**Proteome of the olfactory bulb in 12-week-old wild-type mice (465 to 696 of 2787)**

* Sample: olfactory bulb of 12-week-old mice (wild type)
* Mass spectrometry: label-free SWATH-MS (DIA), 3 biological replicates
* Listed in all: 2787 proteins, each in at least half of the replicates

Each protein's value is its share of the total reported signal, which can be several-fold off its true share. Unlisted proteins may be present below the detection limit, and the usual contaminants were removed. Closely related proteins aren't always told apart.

Small ribosomal subunit protein uS3 (Rps3): 0.041%; Glucose-6-phosphate 1-dehydrogenase X (G6pdx): 0.041%; Synaptogyrin-3 (Syngr3): 0.041%; 26S proteasome regulatory subunit 8 (Psmc5): 0.041%; Secretagogin (Scgn): 0.041%; Adenosine kinase (Adk): 0.041%; Neuronal cell adhesion molecule (Nrcam): 0.041%; Cleavage and polyadenylation specificity factor subunit 3 (Cpsf3): 0.041%.
Succinate--CoA ligase [ADP/GDP-forming] subunit alpha, mitochondrial (Suclg1): 0.04%; Reticulon-1 (Rtn1): 0.04%; Nucleophosmin (Npm1): 0.04%; Purkinje cell protein 4-like protein 1 (Pcp4l1): 0.04%; Chloride intracellular channel protein 4 (Clic4): 0.04%; Actin-related protein 3B (Actr3b): 0.04%; Large ribosomal subunit protein uL30 (Rpl7): 0.04%; Phosphoenolpyruvate carboxykinase (GTP) (EC 4.1.1.32) (Pck2): 0.04%.
Eukaryotic initiation factor 4A-III (Eif4a3): 0.04%; Serine/threonine-protein kinase DCLK1 (Dclk1): 0.039%; Neuronal membrane glycoprotein M6-a (Gpm6a): 0.039%; Collagen alpha-1(XII) chain (Col12a1): 0.039%; Kinesin-like protein (Kif2a): 0.039%; Guanine nucleotide-binding protein G(i) subunit alpha-1 (Gnai1): 0.039%; Obg-like ATPase 1 (Ola1): 0.039%; Protein NipSnap homolog 1 (Nipsnap1): 0.039%.
Protein kinase C and casein kinase substrate in neurons protein 2 (Pacsin2): 0.038%; Bifunctional epoxide hydrolase 2 (Ephx2): 0.038%; N-terminal EF-hand calcium-binding protein 2 (Necab2): 0.038%; Pyruvate dehydrogenase protein X component, mitochondrial (Pdhx): 0.038%; NSFL1 cofactor p47 (Nsfl1c): 0.038%; Acyl-coenzyme A thioesterase 13 (Acot13): 0.038%; Propionyl-CoA carboxylase alpha chain, mitochondrial (Pcca): 0.038%; Heat shock-related 70 kDa protein 2 (Hspa2): 0.038%.
Gamma-soluble NSF attachment protein (Napg): 0.038%; Apolipoprotein E (Apoe): 0.038%; Large ribosomal subunit protein P1 (Rplp1): 0.038%; Heat shock 70 kDa protein 12A (Hspa12a): 0.037%; Purine nucleoside phosphorylase (EC 2.4.2.1) (Inosine-guanosine phosphorylase) (Pnp): 0.037%; DEAD box protein 5 (EC 3.6.4.13) (Probable ATP-dependent RNA helicase DDX5) (Ddx5): 0.037%; Neural cell adhesion molecule 1 (Ncam1): 0.037%; Prothymosin alpha (Ptma): 0.037%.
Eukaryotic initiation factor 4A-I (Eif4a1): 0.037%; Brevican core protein (Bcan): 0.037%; RIKEN cDNA 6430548M08 gene (6430548M08Rik): 0.037%; Glutamate decarboxylase 2 (Gad2): 0.037%; Apoptosis-inducing factor 1, mitochondrial (Aifm1): 0.037%; Serine/arginine-rich splicing factor 2 (Srsf2): 0.036%; Bleomycin hydrolase (Blmh): 0.036%; 26S proteasome non-ATPase regulatory subunit 1 (Psmd1): 0.036%.
Leucine-rich PPR motif-containing protein, mitochondrial (Lrpprc): 0.036%; Guanine nucleotide-binding protein G(q) subunit alpha (Gnaq): 0.036%; Mitochondrial proton/calcium exchanger protein (Letm1): 0.036%; N(G),N(G)-dimethylarginine dimethylaminohydrolase 1 (Ddah1): 0.036%; Tyrosine--tRNA ligase (EC 6.1.1.1) (Tyrosyl-tRNA synthetase) (Yars): 0.036%; Pre-mRNA-processing factor 19 (Prpf19): 0.036%; Na(+)/H(+) exchange regulatory cofactor NHE-RF1 (Nherf1): 0.035%; Complement component 1 Q subcomponent-binding protein, mitochondrial (C1qbp): 0.035%.
C-terminal-binding protein 1 (Ctbp1): 0.035%; Sidoreflexin (Sfxn5): 0.035%; Proteasome subunit beta type-2 (Psmb2): 0.035%; Toll-interacting protein (Tollip): 0.035%; Peroxisomal multifunctional enzyme type 2 (Hsd17b4): 0.035%; ELAV-like protein 1 (Elavl1): 0.035%; Peptidyl-prolyl cis-trans isomerase FKBP4 (Fkbp4): 0.035%; Plectin (Plec): 0.035%.
Elongation factor 1-beta (Eef1b): 0.034%; Rho GTPase-activating protein 1 (Arhgap1): 0.034%; Cell cycle exit and neuronal differentiation protein 1 (Cend1): 0.034%; ADP-ribosylation factor-like protein 3 (Arl3): 0.034%; Fatty acid-binding protein, heart (Fabp3): 0.034%; Nck-associated protein 1 (Nckap1): 0.034%; Tripartite motif-containing protein 2 (Trim2): 0.034%; Band 4.1-like protein 3 (Epb41l3): 0.034%.
Coronin-1C (Coro1c): 0.034%; Guanine nucleotide-binding protein G(I)/G(S)/G(T) subunit beta-2 (Gnb2): 0.034%; Protein disulfide-isomerase A6 (Pdia6): 0.034%; cAMP-dependent protein kinase type II-alpha regulatory subunit (Prkar2a): 0.034%; Neurofilament heavy polypeptide (Nefh): 0.034%; GTP:AMP phosphotransferase AK3, mitochondrial (Ak3): 0.034%; Prolyl endopeptidase (Prep): 0.034%; Serine/arginine-rich-splicing factor 7 (Srsf7): 0.034%.
Hypoxia up-regulated protein 1 (Hyou1): 0.034%; Vinculin (Vcl): 0.034%; Ras-related C3 botulinum toxin substrate 1 (Rac1): 0.033%; Ras-related protein Rab-3B (Rab3b): 0.033%; Ankyrin repeat and sterile alpha motif domain-containing protein 1B (Anks1b): 0.033%; AP-2 complex subunit sigma (Ap2s1): 0.033%; Hepatoma-derived growth factor-related protein 3 (Hdgfl3): 0.033%; Secretogranin-2 (Scg2): 0.033%.
Protein PALS2 (Pals2): 0.033%; Neurexin-3 (Nrxn3): 0.033%; Vesicle-associated membrane protein-associated protein A (Vapa): 0.033%; Thioredoxin (Txn): 0.033%; 26S proteasome regulatory subunit 6A (Psmc3): 0.033%; S-formylglutathione hydrolase (EC 3.1.2.12) (Esd): 0.033%; CB1 cannabinoid receptor-interacting protein 1 (Cnrip1): 0.033%; TOM1-like protein 2 (Tom1l2): 0.033%.
AMP deaminase 2 (Ampd2): 0.033%; Talin-2 (Tln2): 0.033%; Splicing factor 3B subunit 3 (Sf3b3): 0.033%; NADH dehydrogenase [ubiquinone] 1 alpha subcomplex subunit 7 (Ndufa7): 0.033%; Protein-L-isoaspartate O-methyltransferase (EC 2.1.1.77) (Pcmt1): 0.033%; Syntaxin-1A (Stx1a): 0.033%; Interleukin enhancer-binding factor 2 (Ilf2): 0.032%; Medium-chain specific acyl-CoA dehydrogenase, mitochondrial (Acadm): 0.032%.
Gelsolin (Gsn): 0.032%; Nucleoside diphosphate kinase (EC 2.7.4.6) (Gm20390): 0.032%; CaM kinase-like vesicle-associated protein (Camkv): 0.032%; Active breakpoint cluster region-related protein (Abr): 0.032%; Rap1 GTPase-GDP dissociation stimulator 1 (Rap1gds1): 0.032%; Adapter Sh3bgrl (Sh3bgrl): 0.032%; Cell adhesion molecule 2 (Cadm2): 0.032%; NADH dehydrogenase [ubiquinone] 1 beta subcomplex subunit 5, mitochondrial (Ndufb5): 0.032%.
COP9 signalosome complex subunit 4 (Cops4): 0.032%; Beta-centractin (Actr1b): 0.032%; NADH dehydrogenase [ubiquinone] 1 beta subcomplex subunit 8, mitochondrial (Ndufb8): 0.032%; Glycerol kinase (Gk): 0.032%; Phytanoyl-CoA hydroxylase-interacting protein-like (Phyhipl): 0.032%; Proteasome subunit beta type-3 (Psmb3): 0.032%; Serine hydrolase BPHL (Bphl): 0.032%; Polyadenylate-binding protein 1 (Pabpc1): 0.032%.
Exportin-2 (Cse1l): 0.032%; Aspartate--tRNA ligase, cytoplasmic (Dars1): 0.032%; Activator of 90 kDa heat shock protein ATPase homolog 1 (Ahsa1): 0.032%; cAMP-dependent protein kinase type II-beta regulatory subunit (Prkar2b): 0.032%; Brain-specific angiogenesis inhibitor 1-associated protein 2 (Baiap2): 0.032%; Cytochrome b-c1 complex subunit 7 (Uqcrb): 0.031%; Dolichyl-diphosphooligosaccharide--protein glycosyltransferase subunit 1 (Rpn1): 0.031%; Collagen alpha-1(VI) chain (Col6a1): 0.031%.
Cytoplasmic dynein 1 light intermediate chain 1 (Dync1li1): 0.031%; ATPase GET3 (Get3): 0.031%; 26S proteasome regulatory subunit 10B (Psmc6): 0.031%; Protein kinase C gamma type (Prkcg): 0.031%; Far upstream element-binding protein 1 (Fubp1): 0.031%; Transcriptional regulator protein Pur-beta (Purb): 0.031%; Nuclear migration protein nudC (Nudc): 0.031%; Glycogen phosphorylase, muscle form (Pygm): 0.031%.
Mitochondrial import receptor subunit TOM70 (Tomm70): 0.031%; Amine oxidase [flavin-containing] A (Maoa): 0.031%; Prolow-density lipoprotein receptor-related protein 1 (Lrp1): 0.031%; Fibronectin (Fn1): 0.03%; Nucleosome assembly protein 1-like 1 (Nap1l1): 0.03%; Non-specific serine/threonine protein kinase (EC 2.7.11.1) (Pak1): 0.03%; GMP synthase [glutamine-hydrolyzing] (Gmps): 0.03%; Collagen, type VI, alpha 3 (Col6a3): 0.03%.
Haloacid dehalogenase-like hydrolase domain-containing protein 2 (Hdhd2): 0.03%; Epsin-1 (Epn1): 0.03%; Programmed cell death 6-interacting protein (Pdcd6ip): 0.03%; RNA transcription, translation and transport factor protein (RTRAF): 0.03%; Importin-5 (Ipo5): 0.03%; Hydroxyacyl-coenzyme A dehydrogenase, mitochondrial (Hadh): 0.03%; Neural cell adhesion molecule 2 (Ncam2): 0.03%; Actin-related protein 2/3 complex subunit 3 (Arpc3): 0.03%.
RNA helicase (EC 3.6.4.13) (Ddx17): 0.029%; Centromere protein V (Cenpv): 0.029%; Acidic leucine-rich nuclear phosphoprotein 32 family member E (Anp32e): 0.029%; Probable E3 ubiquitin-protein ligase HERC4 (Herc4): 0.029%; Murinoglobulin-1 (Mug1): 0.029%; Annexin A2 (Anxa2): 0.029%; Coronin-1A (Coro1a): 0.029%; Proteasome subunit beta type-4 (Psmb4): 0.029%.
UTP--glucose-1-phosphate uridylyltransferase (Ugp2): 0.029%; Disks large homolog 3 (Dlgh3 protein) (Dlg3): 0.029%; PC4 and SFRS1-interacting protein (Psip1): 0.029%; N-myc downstream-regulated gene 3 protein (Protein NDRG3) (Ndrg3): 0.029%; Drebrin-like protein (Dbnl): 0.029%; Basigin (Bsg): 0.029%; Reticulocalbin-2 (Rcn2): 0.029%; NAD(P)H-hydrate epimerase (Naxe): 0.029%.
LanC-like protein 2 (Lancl2): 0.029%; Ras-related protein Rab-10 (Rab10): 0.029%; Thiosulfate sulfurtransferase (Tst): 0.029%; Guanine nucleotide-binding protein G(i) subunit alpha-2 (Gnai2): 0.028%; Mitochondrial fission 1 protein (Fis1): 0.028%; Peroxiredoxin-like 2A (Prxl2a): 0.028%; Ribonuclease inhibitor (Ribonuclease/angiogenin inhibitor 1) (Rnh1): 0.028%; Ran-specific GTPase-activating protein (Ranbp1): 0.028%.
Nascent polypeptide-associated complex subunit alpha, muscle-specific form (Naca): 0.028%; NADPH--cytochrome P450 reductase (Por): 0.028%; Coatomer subunit alpha (Copa): 0.028%; Neurabin-2 (Ppp1r9b): 0.028%; 26S proteasome non-ATPase regulatory subunit 11 (Psmd11): 0.028%; Calcyclin-binding protein (Cacybp): 0.028%; Glioblastoma amplified sequence (Protein NipSnap homolog 2) (Nipsnap2): 0.028%; Ras-related protein Rab-3C (Rab3c): 0.028%.
Vesicle-trafficking protein SEC22b (Sec22b): 0.028%; NADH dehydrogenase [ubiquinone] iron-sulfur protein 4, mitochondrial (Complex I-18 kDa) (NADH-ubiquinone oxidoreductase 18 kDa subunit) (Ndufs4): 0.028%; Beta-arrestin-1 (Arrb1): 0.028%; Heterogeneous nuclear ribonucleoprotein D-like (Hnrnpdl): 0.028%; 26S proteasome non-ATPase regulatory subunit 13 (Psmd13): 0.028%; Integrin-associated protein (Leukocyte surface antigen CD47) (Cd47): 0.028%; Ketimine reductase mu-crystallin (Crym): 0.028%; Medium-chain acyl-CoA ligase ACSF2, mitochondrial (Acsf2): 0.027%.
Ataxin-10 (Atxn10): 0.027%; RAB1A, member RAS oncogene family (Rab1a): 0.027%; Mitochondrial glutamate carrier 2 (Slc25a18): 0.027%; Histone H2A.V (H2az2): 0.027%; Dipeptidyl peptidase 3 (Dpp3): 0.027%; Cell cycle and apoptosis regulator protein 2 (Ccar2): 0.027%; Cytoplasmic dynein 1 light intermediate chain 2 (Dync1li2): 0.027%; Spectrin beta chain (Sptb): 0.027%.
Electron transfer flavoprotein-ubiquinone oxidoreductase, mitochondrial (Etfdh): 0.027%; Haptoglobin (Hp): 0.027%; C-1-tetrahydrofolate synthase, cytoplasmic (Mthfd1): 0.027%; Proteasome subunit beta type-6 (Psmb6): 0.026%; Lumican (Lum): 0.026%; Actin-related protein 2/3 complex subunit 5-like protein (Arpc5l): 0.026%; Dynamin-3 (Dnm3): 0.026%; Prostaglandin E synthase 3 (Ptges3): 0.026%.
Secretory carrier-associated membrane protein 1 (Scamp1): 0.026%; Peptidyl-prolyl cis-trans isomerase D (Ppid): 0.026%; Septin-2 (Septin2): 0.026%; Aminopeptidase B (Rnpep): 0.026%; Adaptin ear-binding coat-associated protein 1 (Necap1): 0.026%; V-type proton ATPase subunit D (Atp6v1d): 0.026%; 5'(3')-deoxyribonucleotidase, cytosolic type (Nt5c): 0.026%; NAD(P) transhydrogenase, mitochondrial (Nnt): 0.026%.
Sorting and assembly machinery component 50 homolog (Samm50): 0.026%; Septin-11 (Septin11): 0.026%; NADP-dependent malic enzyme, mitochondrial (Me3): 0.026%; Thimet oligopeptidase (Thop1): 0.026%; Tyrosine-protein phosphatase non-receptor type substrate 1 (Sirpa): 0.026%; Fatty acid-binding protein 5 (Fabp5): 0.026%; WD repeat-containing protein 7 (Wdr7): 0.026%; Complex I-B14.7 (NADH dehydrogenase [ubiquinone] 1 alpha subcomplex subunit 11) (NADH-ubiquinone oxidoreductase subunit B14.7) (Ndufa11): 0.026%.
Vacuolar protein sorting-associated protein 26B (Vps26b): 0.026%; Neurocan core protein (Ncan): 0.026%; 6-phosphogluconate dehydrogenase, decarboxylating (Pgd): 0.026%; Talin-1 (Tln1): 0.026%; Target of Myb protein 1 (Tom1): 0.025%; Poly(rC)-binding protein 2 (Pcbp2): 0.025%; Proteasome subunit alpha type-3 (Psma3): 0.025%; Biliverdin reductase A (Blvra): 0.025%.